# TGFB3 (Transforming growth factor beta-3 proprotein), Homo sapiens [P10600]

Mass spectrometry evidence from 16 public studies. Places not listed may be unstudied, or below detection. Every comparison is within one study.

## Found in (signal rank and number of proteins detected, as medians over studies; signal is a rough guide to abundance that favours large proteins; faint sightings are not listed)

- skin: rank 1900 of 3000 (1 study)
- mammary xenograft tumor (Homo sapiens with Mus musculus): rank 4500 of 8100 (1 study)
- MFM223 and MDA-MB-231 cells: rank 4300 of 6900 (1 study)
- COR-L24 cells: rank 5500 of 8500 (1 study)
- BT-474 cells: rank 5400 of 8000 (2 studies, 4200 to 6700)
- Merkel cell carcinoma xenograft tumor (Homo sapiens with Mus musculus): rank 7200 of 11000 (1 study)

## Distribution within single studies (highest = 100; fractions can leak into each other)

- bone cancer cell lines 100, kidney cancer cell lines 7, pleura cancer cell lines 4
- SK-BR-3 cells 100, LCC2 cells 44, HCC1954 cells 18, HCC1569 cells 18, down to MCF7 cells 14
- T47D cells 100, HCC1419 cells 39, MDA-MB-157 cells 38, HCC1143 cells 19, down to MCF7 cells 15
- MDA-MB-453 cells 100, SUM185PE cells 38, MDA-MB-468 cells 14, BT-549 cells 14, down to HCC2157 cells 12

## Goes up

- day 2 vs day 0 of neuronal differentiation [H9 human embryonic stem cells differentiating into induced neurons by NGN2 induction]: 1.3× (n=2)
- day 4 vs day 0 of neuronal differentiation [H9 human embryonic stem cells differentiating into induced neurons by NGN2 induction]: 1.5× (n=2)
- day 6 vs day 0 of neuronal differentiation [H9 human embryonic stem cells differentiating into induced neurons by NGN2 induction]: 1.5× (n=2)
- day 8 vs day 0 of neuronal differentiation [H9 human embryonic stem cells differentiating into induced neurons by NGN2 induction]: 2× (n=2); this study has 2 more such comparisons
- tRNALeu(TAA) transfection vs no tRNA, both with 100 nM camptothecin [human TOV-112D ovarian cancer cells treated with transfection reagent]: 1.7× (n=3)

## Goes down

- long-term estrogen-deprived (LTED) vs parental, both serum-starved and unstimulated [human MCF7 breast cancer cells]: 3.1× (n=3)
- 10-fold excess cysteine vs complete medium (24 h) [human SKBR3 cells]: 4.8× (n=3)
- MVA infection (12 h) vs mock-infected (12 h) [PMA-differentiated human THP-1 macrophages]: 1.7× (n=2)
- MVA infection with cytosine arabinoside (12 h) vs mock-infected (12 h) [PMA-differentiated human THP-1 macrophages]: 1.7× (n=2)

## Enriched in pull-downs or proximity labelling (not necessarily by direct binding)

- 3D spheres enriched for cancer stem cells vs adherent 2D culture [primary high-grade serous ovarian cancer cells derived from patient ascites and cultured ex vivo]: 2.3× (n=10)